Homo sapiens CST1 Cystatin-SN [P01037]

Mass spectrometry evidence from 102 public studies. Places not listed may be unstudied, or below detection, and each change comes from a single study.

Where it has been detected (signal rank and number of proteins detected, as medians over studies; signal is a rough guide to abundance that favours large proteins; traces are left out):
  saliva [#10 of 500 (16 studies, middle half 4 to 23)]
  tear fluid [#36 of 1800 (9 studies, middle half 31 to 99)]
  saliva (microbial community with Homo sapiens) [#30 of 1200 (2 studies, 28 to 33)]
  semen [#44 of 1800 (1 study)]
  tear fluid and conjunctival cells [#37 of 1100 (1 study)]
  dental plaque (microbial community with Homo sapiens) [#83 of 2500 (1 study)]
  seminal plasma [#52 of 780 (1 study)]
  sputum [#72 of 1400 (4 studies, 9 to 120)]
  ocular surface [#90 of 1600 (1 study)]
  gingival crevicular fluid [#230 of 880 (1 study)]
  inner limiting membrane [#200 of 670 (1 study)]
  epiretinal membrane [#280 of 1200 (1 study)]
  1411H cells [#440 of 2100 (1 study)]
  hESC-derived organoids [#810 of 7200 (1 study)]
  buccal epithelial cells [#250 of 440 (1 study)]
  upper respiratory tract swabs (Homo sapiens with Severe acute respiratory syndrome coronavirus 2) [#420 of 1200 (1 study)]
  HPAC cells [#1000 of 4100 (2 studies, 990 to 1100)]
  pancreatic duct-like organoids [#1200 of 4200 (1 study)]
  bronchoalveolar lavage fluid [#860 of 1900 (2 studies, 440 to 1300)]
  nasal secretions [#770 of 1400 (1 study)]
  gingival crevicular fluid (Homo sapiens with microbial community) [#1000 of 2500 (1 study)]
  amniotic fluid [#1100 of 1800 (1 study)]
  Huh7 cells (Homo sapiens with Severe acute respiratory syndrome coronavirus 2) [#1900 of 4200 (1 study)]
  SW480 cells [#2700 of 8200 (4 studies, 2200 to 4200)]
  uterine fluid [#1600 of 2400 (1 study)]
  AGS cells [#2300 of 5300 (3 studies, 1200 to 2700)]
  MDA-MB-231 cells [#2100 of 4200 (8 studies, middle half 1600 to 2600)]
  induced hepatocytes [#2700 of 5900 (1 study)]
  ovarian tumor [#3000 of 6400 (1 study)]
  lentoid bodies [#4000 of 8700 (1 study)]
  EA.hy926 cells [#4100 of 7900 (2 studies, 4000 to 4100)]
  RPE-1 cells [#3100 of 4600 (1 study)]
  pancreatic tumor [#4200 of 7600 (1 study)]
  SW1463 cells [#4500 of 8600 (1 study)]
  colon organoids [#4200 of 7500 (1 study)]
  pancreatic stroma [#3700 of 5300 (1 study)]
  luminal progenitor cells [#4100 of 5800 (1 study)]
  MFM223 and MDA-MB-231 cells [#4700 of 6900 (1 study)]

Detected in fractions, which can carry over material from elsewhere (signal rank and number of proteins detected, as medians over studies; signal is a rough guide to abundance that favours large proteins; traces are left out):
  SW480 cells, culture medium [#17 of 3700 (2 studies, 5 to 29)]
  HCC4006 cells, culture medium [#23 of 850 (1 study)]
  SUIT-2 cells, culture medium [#40 of 1900 (1 study)]
  1411H cells, culture medium [#38 of 990 (1 study)]
  saliva, extracellular vesicles [#38 of 660 (3 studies, 29 to 250)]
  salivary pellicle, pellicle [#33 of 450 (1 study)]
  salivary pellicle, 3-min pellicle [#33 of 350 (1 study)]
  induced pluripotent stem cells, culture medium [#76 of 1600 (1 study)]
  MDA-MB-231 cells, membranes [#200 of 4300 (1 study)]
  AGS cells, extracellular vesicles [#130 of 1400 (1 study)]
  MDA-MB-231 cells, culture medium [#240 of 2700 (1 study)]
  AGS cells, extracellular vesicles (Homo sapiens with Helicobacter pylori) [#200 of 1600 (1 study)]
  Caco-2 cells, culture medium [#330 of 2200 (1 study)]
  AsPC-1 cells, culture medium [#340 of 1300 (1 study)]
  Jurkat cells, SMA-resistant membranes [#370 of 1500 (1 study)]
  pancreatic cancer cell lines, culture medium [#440 of 1800 (1 study)]
  LS1034 cells, culture medium [#880 of 5700 (1 study)]
  MDA-MB-231 cells, cytosol [#1100 of 4200 (1 study)]

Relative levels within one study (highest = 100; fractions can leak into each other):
  MDA-MB-231 cells 100, HCC1937 cells 37, MDA-MB-453 cells 36, MDA-MB-468 cells 36, down to HCC1599 cells 28
  HPAC cells 100
  fractions of MDA-MB-231 cells: motile vesicles 100, blebbisomes 24, small extracellular vesicles 21, large extracellular vesicles 18

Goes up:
  subarachnoid hemorrhage vs control [cerebrospinal fluid from human patients]: 1.7× (n=4)
  FBL knockdown vs scrambled control, 96 h [cultured human cells]: 1.4× (n=3)
  STM METTL3 inhibitor vs DMSO [secreted proteins in conditioned medium of cultured human cells]: 1.6× (n=4)
  embryoid bodies vs iPSCs [embryoid bodies differentiated from human hi12 iPSCs vs human hi12 induced pluripotent stem cells]: 4.8× (n=3)
  induced hepatocytes vs iPSCs, both control [induced hepatocytes differentiated from human iPSCs in culture vs human induced pluripotent stem cells]: quantified only in iHep control (n=5)
  day 4 of differentiation vs day 0 iPSCs [human Ff-I01 iPSCs differentiated into hepatocyte-like cells in 2D culture]: 120× (n=2)
  day 7 of differentiation vs day 0 iPSCs [human Ff-I01 iPSCs differentiated into hepatocyte-like cells in 2D culture]: 23× (n=3)
  day 9 of differentiation vs day 0 iPSCs [human Ff-I01 iPSCs differentiated into hepatocyte-like cells in 2D culture]: 5.6× (n=3)
  day 21 of differentiation vs day 0 iPSCs [human Ff-I01 iPSCs differentiated into hepatocyte-like cells in 2D culture]: 1.7× (n=3)
  tetrathiomolybdate (48 h) vs untreated, in reporter-positive cells [SOX2/OCT4-GFP reporter-positive sorted human MDA-MB-231 LM2 breast cancer cells]: 1.6× (n=4)
  palbociclib (7 days) vs DMSO, in serum-containing medium [human MDA-MB-231 breast cancer cells]: 3.7× (n=2)
  palbociclib (7 days) vs DMSO, serum-free medium for the last 24 h [human MDA-MB-231 breast cancer cells]: 2.9× (n=3)
  palbociclib (7 days) vs DMSO [serum-free culture medium of human MDA-MB-231 breast cancer cells]: 1.6× (n=3)
  pasteurization (65 C, 30 min) vs non-processed [stimulated whole saliva pooled from healthy adult volunteers]: 3.5× (n=3)
  ELX/TEZ/IVA treatment vs baseline before treatment [sputum of people with cystic fibrosis]: 2.2× (n=23)
  CKD stage 5 vs healthy controls [urine of adult people]: quantified only in CKD stage 5 (n=6)

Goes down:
  TGF-β1 vs untreated [conditioned medium of human LX-2 hepatic stellate cell line]: 13× (n=4)
  Plasmax vs DMEM culture medium [human MDA-MB-231BR breast cancer cells]: quantified only in DMEM (n=3)
  salivary duct carcinoma vs non-tumoral tissue [FFPE salivary gland tissue from patients]: 23× (n=3)
  hypoxia vs normoxia, both at pH 6.4 [human SW1222 colorectal cancer cells]: 1.6× (n=3)
  SW620 vs SW480 cells [human SW620 colorectal adenocarcinoma cells vs human SW480 colorectal adenocarcinoma cells]: 5.2× (n=3)

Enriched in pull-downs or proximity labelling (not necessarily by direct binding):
  wild-type iRhom2-3xHA pull-down vs GFP control [anti-HA immunoprecipitates from human HEK293 cells stably expressing GFP or HA-tagged mouse iRhom2]: quantified only in wild-type iRhom2 (n=3)

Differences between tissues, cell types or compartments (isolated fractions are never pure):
  MoVes vs small EVs [extracellular vesicles from human MDA-MB-231 breast cancer cells]: 4.9× higher (n=3)